## Proteins in leaf apoplastic fluid of mock-inoculated Arabidopsis thaliana grown on high nitrogen (1 to 255 of 1020)

Apoplastic fluid, the liquid in the spaces between leaf cells, was collected from Arabidopsis rosette leaves by vacuum infiltration with a mannitol and calcium chloride solution followed by gentle centrifugation. These plants were grown on high nitrogen and mock-inoculated, serving as uninfected controls for infection with the necrotrophic fungus Botrytis cinerea, and were sampled 6 hours later. The apoplast is the first point of contact between a leaf and an invading pathogen.

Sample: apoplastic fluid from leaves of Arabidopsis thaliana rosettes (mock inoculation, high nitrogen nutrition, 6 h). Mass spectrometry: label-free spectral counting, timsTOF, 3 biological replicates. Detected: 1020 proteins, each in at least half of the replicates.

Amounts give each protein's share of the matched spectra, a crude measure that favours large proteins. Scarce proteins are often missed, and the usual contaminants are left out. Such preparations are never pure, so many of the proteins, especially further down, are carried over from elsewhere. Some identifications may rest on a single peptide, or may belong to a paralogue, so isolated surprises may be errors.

| Rank | Gene | Description | Abundance (%) | Known location |
| --- | --- | --- | --- | --- |
| 1 | At1g29670 | GDSL esterase/lipase At1g29670 | 2.7 | secreted |
| 2 | At3g08030 | Uncharacterized protein At3g08030 | 1.4 |  |
| 3 | GLP1 | Germin-like protein subfamily 3 member 1 | 1.3 | secreted and extracellular space |
| 4 | At1g75040 | Pathogenesis-related protein 5 | 1 | secreted and extracellular space |
| 5 | PME3 | Pectinesterase/pectinesterase inhibitor 3 | 1 | secreted and extracellular space |
| 6 | XTH4 | Xyloglucan endotransglucosylase/hydrolase protein 4 | 1 | secreted and cell wall |
| 7 | LLP | Lectin-like protein | 1 | secreted and extracellular space |
| 8 | PAE7 | Pectin acetylesterase 7 | 0.99 | secreted and cell wall |
| 9 | At1g29660 | GDSL esterase/lipase At1g29660 | 0.96 | secreted and extracellular space |
| 10 | At4g25900 | glucose-6-phosphate 1-epimerase | 0.93 |  |
| 11 | At1g21670 | (thale cress) hypothetical protein | 0.81 |  |
| 12 | SBT1.7 | Subtilisin-like protease SBT1.7 | 0.77 | secreted and cell wall |
| 13 | XTH7 | Probable xyloglucan endotransglucosylase/hydrolase protein 7 | 0.75 | secreted and cell wall |
| 14 | At3g20820 | Leucine-rich repeat-containing N-terminal plant-type domain-containing protein | 0.72 |  |
| 15 | BGLU44 | Beta-glucosidase 44 | 0.71 | secreted |
| 16 | AED3 | Aspartyl protease AED3 | 0.69 | secreted and extracellular space |
| 17 | XTH6 | Probable xyloglucan endotransglucosylase/hydrolase protein 6 | 0.66 | secreted and cell wall |
| 18 | LEC | Lectin-like protein LEC | 0.65 | secreted and extracellular space |
| 19 | GER3 | Germin-like protein subfamily 3 member 3 | 0.65 | secreted and extracellular space |
| 20 | SBT1.8 | Subtilisin-like protease SBT1.8 | 0.62 | secreted |
| 21 | BG2 | Glucan endo-1,3-beta-glucosidase, acidic isoform | 0.62 | endoplasmic reticulum and secreted |
| 22 | At1g78830 | EP1-like glycoprotein 2 | 0.61 | secreted and cell wall |
| 23 | At3g16530 | Lectin-like protein At3g16530 | 0.61 | secreted and extracellular space |
| 24 | GASA1 | Gibberellin-regulated protein 1 | 0.6 | secreted |
| 25 | PAE11 | Pectin acetylesterase 11 | 0.58 | secreted and cell wall |
| 26 | At1g49750 | At1g49750 | 0.58 |  |
| 27 | BG3 | Probable glucan endo-1,3-beta-glucosidase BG3 | 0.57 | endoplasmic reticulum and secreted |
| 28 | At1g33590 | Leucine-rich repeat (LRR) family protein | 0.56 |  |
| 29 | PRXQ | Peroxiredoxin Q, chloroplastic | 0.56 | plastid and chloroplast |
| 30 | PGIP2 | Polygalacturonase inhibitor 2 | 0.55 | secreted and cell wall |
| 31 | BXL7 | Probable beta-D-xylosidase 7 | 0.54 | secreted and extracellular space |
| 32 | At5g07030 | Peptidase A1 domain-containing protein | 0.53 |  |
| 33 | BGAL1 | Beta-galactosidase 1 | 0.53 | secreted and extracellular space |
| 34 | At4g20830 | Berberine bridge enzyme-like 19 | 0.53 | secreted and cell wall |
| 35 | BXL1 | Beta-D-xylosidase 1 | 0.51 | secreted and extracellular space |
| 36 | XYL1 | Alpha-xylosidase 1 | 0.5 | secreted and cell wall |
| 37 | At5g12940 | Leucine-rich repeat-containing N-terminal plant-type domain-containing protein | 0.46 |  |
| 38 | BGAL6 | Beta-galactosidase 6 | 0.46 | secreted and extracellular space |
| 39 | APF2 | Aspartyl protease family protein 2 | 0.45 |  |
| 40 | At3g54400 | Peptidase A1 domain-containing protein | 0.44 |  |
| 41 | At4g20840 | Berberine bridge enzyme-like 21 | 0.43 | secreted and cell wall |
| 42 | FUC95A | Alpha-L-fucosidase 2 | 0.43 | secreted and extracellular space |
| 43 | GGT1 | Glutathione hydrolase 1 | 0.41 | secreted and extracellular space |
| 44 | At5g20950 | Beta-D-glucan exohydrolase-like protein | 0.39 |  |
| 45 | BGAL10 | Beta-galactosidase 10 | 0.38 | secreted and extracellular space |
| 46 | At1g41830 | AT1G41830 protein | 0.38 |  |
| 47 | CuAOalpha2 | Amine oxidase [copper-containing] alpha 2, peroxisomal | 0.38 | peroxisome |
| 48 | XTH24 | Xyloglucan endotransglucosylase/hydrolase protein 24 | 0.37 | secreted and cell wall |
| 49 | PAE12 | Pectin acetylesterase 12 | 0.36 | secreted and cell wall |
| 50 | BXL4 | Beta-D-xylosidase 4 | 0.36 | secreted |
| 51 | BGAL8 | Beta-galactosidase 8 | 0.35 | secreted and extracellular space |
| 52 | At1g78850 | EP1-like glycoprotein 3 | 0.35 | secreted and cell wall |
| 53 | AGAL1 | Alpha-galactosidase 1 | 0.35 | secreted and cell wall |
| 54 | SCPL42 | Serine carboxypeptidase-like 42 | 0.35 | secreted |
| 55 | At2g10940 | At2g10940/F15K19.1 | 0.35 |  |
| 56 | PPL1 | PsbP-like protein 1, chloroplastic | 0.35 | plastid and chloroplast |
| 57 | GLU1 | Ferredoxin-dependent glutamate synthase 1, chloroplastic/mitochondrial | 0.34 | plastid and chloroplast |
| 58 | LTP1 | Non-specific lipid-transfer protein 1 | 0.34 | secreted and cell wall |
| 59 | At4g01700 | Glycoside hydrolase family 19 catalytic domain-containing protein | 0.34 |  |
| 60 | At2g14610 | Pathogenesis-related protein 1 | 0.34 | secreted and extracellular space |
| 61 | BXL5 | Probable beta-D-xylosidase 5 | 0.34 | secreted and extracellular space |
| 62 | At5g13980 | Probable alpha-mannosidase At5g13980 | 0.33 |  |
| 63 | RBCS-1A | Ribulose bisphosphate carboxylase small subunit 1A, chloroplastic | 0.33 | plastid and chloroplast |
| 64 | TKL-1 | Transketolase-1, chloroplastic | 0.31 | plastid and chloroplast |
| 65 | HEXO3 | Beta-hexosaminidase 3 | 0.31 | cell membrane |
| 66 | DRT112 | Plastocyanin major isoform, chloroplastic | 0.31 | plastid and chloroplast |
| 67 | ASPG1 | Protein ASPARTIC PROTEASE IN GUARD CELL 1 | 0.3 | endoplasmic reticulum |
| 68 | At1g76160 | Pectinesterase, putative | 0.29 |  |
| 69 | At1g79720 | (thale cress) hypothetical protein | 0.29 |  |
| 70 | PSBQ2 | Oxygen-evolving enhancer protein 3-2, chloroplastic | 0.29 | plastid and chloroplast |
| 71 | PME61 | Probable pectinesterase/pectinesterase inhibitor 61 | 0.28 | membrane |
| 72 | SBT1.6 | Subtilisin-like protease SBT1.6 | 0.27 |  |
| 73 | SCPL34 | Serine carboxypeptidase-like 34 | 0.27 | secreted |
| 74 | APG | GDSL esterase/lipase APG | 0.27 | secreted |
| 75 | SCPL24 | Serine carboxypeptidase 24 | 0.27 | secreted and extracellular space |
| 76 | GDCST | Aminomethyltransferase, mitochondrial | 0.27 | mitochondrion |
| 77 | At4g23670 | Bet v I/Major latex protein domain-containing protein | 0.27 |  |
| 78 | At1g32060 | Phosphoribulokinase, chloroplastic | 0.26 | plastid and chloroplast |
| 79 | NCER2 | Neutral ceramidase 2 | 0.26 | secreted and endoplasmic reticulum |
| 80 | TRX3 | Thioredoxin H3 | 0.26 | cytoplasm |
| 81 | CYP20-3 | Peptidyl-prolyl cis-trans isomerase CYP20-3, chloroplastic | 0.26 | plastid and chloroplast |
| 82 | At2g34930 | Disease resistance family protein / LRR family protein | 0.26 |  |
| 83 | FBA2 | Fructose-bisphosphate aldolase 2, chloroplastic | 0.26 | plastid and chloroplast |
| 84 | BXL6 | Probable beta-D-xylosidase 6 | 0.26 | secreted and extracellular space |
| 85 | KTI5 | Kunitz trypsin inhibitor 5 | 0.25 | endoplasmic reticulum |
| 86 | BCA1 | Beta carbonic anhydrase 1, chloroplastic | 0.25 | plastid and chloroplast |
| 87 | GLDP1 | Glycine dehydrogenase (decarboxylating) 1, mitochondrial | 0.25 | mitochondrion |
| 88 | AGAL2 | Alpha-galactosidase 2 | 0.25 | secreted and cell wall |
| 89 | PER31 | Peroxidase 31 | 0.25 | secreted |
| 90 | PAE2 | Pectin acetylesterase 2 | 0.25 | secreted and cell wall |
| 91 | LPR2 | Multicopper oxidase LPR2 | 0.25 | endoplasmic reticulum |
| 92 | ESM1 | GDSL esterase/lipase ESM1 | 0.25 | secreted |
| 93 | CYS4 | Cysteine proteinase inhibitor 4 | 0.25 | secreted |
| 94 | FAD-OXR | Berberine bridge enzyme-like 22 | 0.25 | secreted and cell wall |
| 95 | SCPL20 | Serine carboxypeptidase-like 20 | 0.24 | secreted |
| 96 | CRRSP55 | Cysteine-rich repeat secretory protein 55 | 0.24 | secreted |
| 97 | At1g03680 | Thioredoxin M1, chloroplastic | 0.24 | plastid and chloroplast |
| 98 | TGG1 | Myrosinase 1 | 0.24 | vacuole |
| 99 | HPR | Glycerate dehydrogenase HPR, peroxisomal | 0.23 | peroxisome |
| 100 | TL17 | Thylakoid lumenal 17.4 kDa protein, chloroplastic | 0.23 | plastid and chloroplast |
| 101 | CRRSP38 | Cysteine-rich repeat secretory protein 38 | 0.23 | secreted |
| 102 | PRXIIE | Peroxiredoxin-2E, chloroplastic | 0.23 | plastid and chloroplast |
| 103 | At3g55430 | glucan endo-1,3-beta-D-glucosidase | 0.23 |  |
| 104 | SCPL46 | Serine carboxypeptidase-like 46 | 0.23 | secreted |
| 105 | At2g37660 | Uncharacterized protein At2g37660, chloroplastic | 0.23 | plastid and chloroplast |
| 106 | EXLA1 | Expansin-like A1 | 0.23 | membrane |
| 107 | CSP41B | Chloroplast stem-loop binding protein of 41 kDa b, chloroplastic | 0.22 | plastid and chloroplast |
| 108 | CHI | Endochitinase CHI | 0.22 |  |
| 109 | SCPL51 | Serine carboxypeptidase-like 51 | 0.22 | secreted |
| 110 | BGAL2 | Beta-galactosidase 2 | 0.22 | secreted and extracellular space |
| 111 | PAE3 | Pectin acetylesterase 3 | 0.22 | secreted and cell wall |
| 112 | At5g44400 | Berberine bridge enzyme-like 26 | 0.22 | secreted and cell wall |
| 113 | At1g33600 | Leucine-rich repeat (LRR) family protein | 0.21 |  |
| 114 | FLR1 | Leucine-rich repeat protein FLOR 1 | 0.21 | cytoplasm and nucleus |
| 115 | At1g28600 | GDSL esterase/lipase At1g28600 | 0.2 | secreted |
| 116 | At3g02730 | Thioredoxin F1, chloroplastic | 0.2 | plastid and chloroplast |
| 117 | PER21 | Peroxidase 21 | 0.2 |  |
| 118 | At3g55800 | Sedoheptulose-1,7-bisphosphatase, chloroplastic | 0.2 | plastid and chloroplast |
| 119 | FBA1 | Fructose-bisphosphate aldolase 1, chloroplastic | 0.2 | plastid and chloroplast |
| 120 | At1g33610 | Uncharacterized protein | 0.2 |  |
| 121 | GLN2 | Glutamine synthetase, chloroplastic/mitochondrial | 0.2 | plastid and chloroplast |
| 122 | RBCS-3B | Ribulose bisphosphate carboxylase small subunit 3B, chloroplastic | 0.19 | plastid and chloroplast |
| 123 | CFBP1 | Fructose-1,6-bisphosphatase 1, chloroplastic | 0.19 | plastid and chloroplast |
| 124 | At3g05180 | GDSL esterase/lipase At3g05180 | 0.19 | secreted |
| 125 | ENODL2 | Early nodulin-like protein 2 | 0.19 | cell membrane |
| 126 | CTIMC | Triosephosphate isomerase, cytosolic | 0.19 | cytoplasm and mitochondrion |
| 127 | LFNR1 | Ferredoxin--NADP reductase, leaf isozyme 1, chloroplastic | 0.19 | plastid and chloroplast |
| 128 | SBT4.14 | Subtilisin-like protease SBT4.14 | 0.19 |  |
| 129 | At1g78820 | EP1-like glycoprotein 1 | 0.19 | secreted and cell wall |
| 130 | FLA8 | Fasciclin-like arabinogalactan protein 8 | 0.19 | cell membrane |
| 131 | PER71 | Peroxidase 71 | 0.19 | secreted |
| 132 | CICDH | Cytosolic isocitrate dehydrogenase [NADP] | 0.18 | cytoplasm and cytosol |
| 133 | EXL2 | Protein EXORDIUM-like 2 | 0.18 | secreted and extracellular space |
| 134 | XTH22 | Xyloglucan endotransglucosylase/hydrolase protein 22 | 0.18 | secreted and cell wall |
| 135 | TCTP1 | Translationally-controlled tumor protein 1 | 0.18 | cytoplasm and cytosol |
| 136 | CYP18-3 | Peptidyl-prolyl cis-trans isomerase CYP18-3 | 0.18 | cytoplasm |
| 137 | CYP19-1 | Peptidyl-prolyl cis-trans isomerase CYP19-1 | 0.17 | cytoplasm |
| 138 | MS1 | 5-methyltetrahydropteroyltriglutamate--homocysteine methyltransferase 1 | 0.17 | cytoplasm and cytosol |
| 139 | At3g08740 | Elongation factor P (EF-P) family protein | 0.17 |  |
| 140 | At2g24280 | Alpha/beta-Hydrolases superfamily protein | 0.17 |  |
| 141 | At5g02240 | Uncharacterized protein At5g02240 | 0.17 |  |
| 142 | FKBP16-4 | Peptidyl-prolyl cis-trans isomerase FKBP16-4, chloroplastic | 0.17 | plastid and chloroplast |
| 143 | At1g78460 | (thale cress) hypothetical protein | 0.17 |  |
| 144 | TGG2 | Myrosinase 2 | 0.17 |  |
| 145 | EXO | Protein EXORDIUM | 0.16 | secreted and extracellular space |
| 146 | EGC2 | EG45-like domain containing protein 2 | 0.16 | secreted |
| 147 | CRSP | CO(2)-response secreted protease | 0.16 | secreted and cell wall |
| 148 | MDAR1 | Monodehydroascorbate reductase 1, peroxisomal | 0.16 | peroxisome |
| 149 | LOS1 | Elongation factor 2 | 0.16 | cytoplasm |
| 150 | LFNR2 | Ferredoxin--NADP reductase, leaf isozyme 2, chloroplastic | 0.16 | plastid and chloroplast |
| 151 | At1g49740 | (thale cress) hypothetical protein | 0.15 |  |
| 152 | At3g15360 | Thioredoxin M4, chloroplastic | 0.15 | plastid and chloroplast |
| 153 | PPC2 | Phosphoenolpyruvate carboxylase 2 | 0.15 | cytoplasm |
| 154 | AGT1 | Serine--glyoxylate aminotransferase | 0.15 | peroxisome |
| 155 | BCA2 | Beta carbonic anhydrase 2, chloroplastic | 0.15 | plastid and chloroplast |
| 156 | GPX1 | Phospholipid hydroperoxide glutathione peroxidase 1, chloroplastic | 0.15 | plastid and chloroplast |
| 157 | PREP1 | Presequence protease 1, chloroplastic/mitochondrial | 0.15 | plastid and chloroplast |
| 158 | At3g63540 | Thylakoid lumenal 19 kDa protein, chloroplastic | 0.15 | plastid and chloroplast |
| 159 | At5g11420 | BIIDXI-like protein At5g11420 | 0.15 | secreted and cell wall |
| 160 | ADF3 | Actin-depolymerizing factor 3 | 0.15 | cytoplasm and cytoskeleton |
| 161 | At3g07010 | Probable pectate lyase 8 | 0.15 |  |
| 162 | At3g56060 | Glucose-methanol-choline oxidoreductase N-terminal domain-containing protein | 0.14 |  |
| 163 | XTH32 | Probable xyloglucan endotransglucosylase/hydrolase protein 32 | 0.14 | secreted and cell wall |
| 164 | PPA6 | Soluble inorganic pyrophosphatase 6, chloroplastic | 0.14 | plastid and chloroplast |
| 165 | HEMC | Porphobilinogen deaminase, chloroplastic | 0.14 | plastid and chloroplast |
| 166 | SCPL35 | Serine carboxypeptidase-like 35 | 0.14 | secreted |
| 167 | MDAR5 | Monodehydroascorbate reductase, chloroplastic/mitochondrial | 0.14 | plastid and chloroplast |
| 168 | ENODL19 | Early nodulin-like protein 19 | 0.14 |  |
| 169 | CBBY | CBBY-like protein | 0.14 | plastid and chloroplast |
| 170 | CYP18-4 | Peptidyl-prolyl cis-trans isomerase CYP18-4 | 0.14 | cytoplasm |
| 171 | PGIP1 | Polygalacturonase inhibitor 1 | 0.13 | secreted and cell wall |
| 172 | ENO2 | Bifunctional enolase 2/transcriptional activator | 0.13 | cytoplasm and cytosol |
| 173 | ADK1 | Adenosine kinase 1 | 0.13 |  |
| 174 | VHA-A | V-type proton ATPase catalytic subunit A | 0.13 | vacuole |
| 175 | At3g26720 | Alpha-mannosidase At3g26720 | 0.13 |  |
| 176 | At2g45180 | At2g45180 | 0.13 |  |
| 177 | ANN1 | Annexin D1 | 0.13 | cytoplasm and cytosol |
| 178 | At5g34940 | Heparanase-like protein 3 | 0.13 | lysosome and secreted |
| 179 | PER51 | Peroxidase 51 | 0.13 | secreted |
| 180 | CAT3 | Catalase-3 | 0.13 | peroxisome |
| 181 | DHAR1 | Glutathione S-transferase DHAR1, mitochondrial | 0.13 | mitochondrion and cytoplasm |
| 182 | AAO | L-ascorbate oxidase | 0.12 | secreted |
| 183 | At5g08670 | ATP synthase subunit beta-1, mitochondrial | 0.12 | mitochondrion |
| 184 | At4g24780 | Probable pectate lyase 18 | 0.12 |  |
| 185 | CWINV1 | Beta-fructofuranosidase, insoluble isoenzyme CWINV1 | 0.12 | secreted and extracellular space |
| 186 | At5g55050 | GDSL esterase/lipase At5g55050 | 0.12 | secreted |
| 187 | PPD1 | PsbP domain-containing protein 1, chloroplastic | 0.12 | plastid and chloroplast |
| 188 | At1g09310 | T31J12.3 protein | 0.12 |  |
| 189 | CPN60B1 | Chaperonin 60 subunit beta 1, chloroplastic | 0.12 | plastid and chloroplast |
| 190 | EXL4 | Protein EXORDIUM-like 4 | 0.12 | secreted and extracellular space |
| 191 | At3g26380 | Alpha-galactosidase | 0.12 |  |
| 192 | NANA | Aspartic proteinase NANA, chloroplast | 0.12 | plastid and chloroplast |
| 193 | At2g44920 | Thylakoid lumenal 15 kDa protein 1, chloroplastic | 0.12 | plastid and chloroplast |
| 194 | THF1 | Protein THYLAKOID FORMATION 1, chloroplastic | 0.12 | plastid and chloroplast |
| 195 | PER19 | Peroxidase 19 | 0.11 | secreted |
| 196 | CYCLASE1 | Cyclase-like protein 1 | 0.11 | secreted and extracellular space |
| 197 | PMDH2 | Malate dehydrogenase 2, peroxisomal | 0.11 | peroxisome |
| 198 | MLP43 | MLP-like protein 43 | 0.11 |  |
| 199 | FUC1 | Alpha-L-fucosidase 1 | 0.11 | secreted and extracellular space |
| 200 | At2g43620 | Endochitinase At2g43620 | 0.11 |  |
| 201 | RD22 | BURP domain protein RD22 | 0.11 |  |
| 202 | ASD1 | Alpha-L-arabinofuranosidase 1 | 0.11 | secreted and extracellular space |
| 203 | NADP-ME2 | NADP-dependent malic enzyme 2 | 0.11 | cytoplasm |
| 204 | At5g23400 | (thale cress) hypothetical protein | 0.11 |  |
| 205 | GLX1 | Lactoylglutathione lyase GLX1 | 0.11 |  |
| 206 | At5g07830 | Heparanase-like protein 1 | 0.11 | lysosome and secreted |
| 207 | TBL37 | Protein trichome birefringence-like 37 | 0.11 | membrane |
| 208 | FLA1 | Fasciclin-like arabinogalactan protein 1 | 0.11 | secreted and extracellular space |
| 209 | At5g05960 | AT5G05960 protein | 0.11 |  |
| 210 | UGP2 | UTP--glucose-1-phosphate uridylyltransferase 2 | 0.11 | cytoplasm |
| 211 | FAP1 | Fatty-acid-binding protein 1 | 0.1 | plastid and chloroplast |
| 212 | At1g33811 | GDSL esterase/lipase At1g33811 | 0.1 | secreted |
| 213 | AIR3 | Subtilisin-like protease SBT5.3 | 0.1 | secreted and cell wall |
| 214 | PME51 | Probable pectinesterase/pectinesterase inhibitor 51 | 0.1 | secreted and cell wall |
| 215 | SCPL25 | Serine carboxypeptidase-like 25 | 0.1 | secreted |
| 216 | CPN60A1 | Chaperonin 60 subunit alpha 1, chloroplastic | 0.1 | plastid and chloroplast |
| 217 | GDH3 | Glycine cleavage system H protein 3, mitochondrial | 0.1 | mitochondrion |
| 218 | GGAT1 | Glutamate--glyoxylate aminotransferase 1 | 0.1 | peroxisome |
| 219 | GPX6 | Probable phospholipid hydroperoxide glutathione peroxidase 6, mitochondrial | 0.1 | mitochondrion |
| 220 | TRX5 | Thioredoxin H5 | 0.1 | cytoplasm |
| 221 | MET1 | Protein MET1, chloroplastic | 0.098 | plastid and chloroplast |
| 222 | GSTF2 | Glutathione S-transferase F2 | 0.098 | cytoplasm and cytosol |
| 223 | RRF | Ribosome-recycling factor, chloroplastic | 0.098 | plastid and chloroplast |
| 224 | GDH1 | Glycine cleavage system H protein 1, mitochondrial | 0.098 | mitochondrion |
| 225 | PRF2 | Profilin-2 | 0.097 | cytoplasm and cytoskeleton |
| 226 | XTH31 | Xyloglucan endotransglucosylase/hydrolase protein 31 | 0.096 | secreted and cell wall |
| 227 | PME44 | Probable pectinesterase/pectinesterase inhibitor 44 | 0.096 | secreted and cell wall |
| 228 | CLPT2 | ATP-dependent Clp protease ATP-binding subunit CLPT2, chloroplastic | 0.096 | plastid and chloroplast |
| 229 | ADH2 | Alcohol dehydrogenase class-3 | 0.096 | cytoplasm |
| 230 | AHB2 | Anaerobic nitrite reductase AHB2 | 0.096 | cytoplasm and nucleus |
| 231 | RD21A | Cysteine proteinase RD21A | 0.096 | vacuole and Golgi |
| 232 | EXPA11 | Expansin-A11 | 0.095 | secreted and cell wall |
| 233 | GSTU19 | Glutathione S-transferase U19 | 0.095 | cytoplasm and cytosol |
| 234 | ATTI6 | Defensin-like protein 197 | 0.095 | secreted |
| 235 | AIG2B | Protein AIG2 B | 0.095 |  |
| 236 | ChiC | Class V chitinase | 0.095 |  |
| 237 | GAD2 | Glutamate decarboxylase 2 | 0.095 |  |
| 238 | At2g15220 | Plant basic secretory protein (BSP) family protein | 0.094 |  |
| 239 | At5g44390 | Berberine bridge enzyme-like 25 | 0.094 | secreted and cell wall |
| 240 | PPD6 | PsbP domain-containing protein 6, chloroplastic | 0.093 | plastid and chloroplast |
| 241 | NAGLU | Alpha-N-acetylglucosaminidase | 0.093 |  |
| 242 | DIR21 | Dirigent protein 21 | 0.093 | secreted |
| 243 | ALDH11A3 | NADP-dependent glyceraldehyde-3-phosphate dehydrogenase | 0.092 | cytoplasm |
| 244 | APX1 | L-ascorbate peroxidase 1, cytosolic | 0.092 | cytoplasm |
| 245 | GRP3 | Glycine-rich protein 3 | 0.092 | secreted and extracellular space |
| 246 | NIT1 | Nitrilase 1 | 0.091 |  |
| 247 | SBT2.6 | Subtilisin-like protease SBT2.6 | 0.091 | secreted |
| 248 | At4g24350 | Phosphorylase superfamily protein | 0.09 |  |
| 249 | PDF2.2 | Defensin-like protein 2 | 0.09 | secreted |
| 250 | RBCS-1B | Ribulose bisphosphate carboxylase small subunit 1B, chloroplastic | 0.09 | plastid and chloroplast |
| 251 | SHM1 | Serine hydroxymethyltransferase 1, mitochondrial | 0.089 | mitochondrion and cytoplasm |
| 252 | EXPB1 | Expansin-B1 | 0.089 | secreted and cell wall |
| 253 | CAD9 | Probable cinnamyl alcohol dehydrogenase 9 | 0.089 |  |
| 254 | PER12 | Peroxidase 12 | 0.089 | secreted and vacuole |
| 255 | At2g20420 | Succinate--CoA ligase [ADP-forming] subunit beta, mitochondrial | 0.088 | mitochondrion |

Most abundant are secreted proteins that remodel or defend the cell wall: GDSL esterases, pectin methyl- and acetylesterases, xyloglucan endotransglucosylases, glycosidases, subtilisin-like and aspartyl proteases, germin-like proteins and pathogenesis-related protein 5. Chloroplast proteins such as the Rubisco large chain and PSBP1 also rank high, which most likely reflects some leakage from broken cells during extraction rather than true apoplastic location.